TMEM9 affinity purification from mouse brain membranes: wild-type versus Tmem9 knockout

Membranes from mouse brain were solubilized in detergent, and TMEM9-containing complexes were captured with antibodies against TMEM9. The same antibodies were applied to brain membranes from Tmem9 knockout mice, so proteins recovered only from wild-type brain are likely bound through TMEM9 rather than directly by the antibody. TMEM9 is a small type I transmembrane protein that acts as a β-subunit of the endosomal chloride/proton exchangers ClC-3, ClC-4 and ClC-5.

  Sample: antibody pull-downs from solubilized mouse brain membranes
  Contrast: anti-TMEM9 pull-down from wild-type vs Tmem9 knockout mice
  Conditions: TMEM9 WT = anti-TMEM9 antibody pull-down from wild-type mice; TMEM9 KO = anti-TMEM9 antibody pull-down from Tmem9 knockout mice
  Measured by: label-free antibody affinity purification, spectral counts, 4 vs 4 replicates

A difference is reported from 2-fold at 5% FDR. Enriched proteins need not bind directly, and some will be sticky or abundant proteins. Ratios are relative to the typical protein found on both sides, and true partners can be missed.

Of 1355 proteins compared, 1 was enriched.

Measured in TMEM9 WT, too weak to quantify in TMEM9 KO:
  Tmem9 | 4/4 replicates

TMEM9 itself clearly separates the wild-type pull-downs from the knockout controls, consistent with the antibodies capturing their target.